A0A3B6PN45 – Prohibitin in Triticum aestivum

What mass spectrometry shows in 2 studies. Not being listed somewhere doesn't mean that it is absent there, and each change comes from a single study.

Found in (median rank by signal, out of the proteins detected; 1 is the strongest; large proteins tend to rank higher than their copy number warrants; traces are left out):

- leaf	#1100 of 4100 (1 study)
- root	#3000 of 6100 (1 study)

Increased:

- leaves of hydroponically grown wheat seedlings (cultivar Leningradskaya 6); drought (20% PEG-6000, 8 days) vs control: 1.3x (n=3)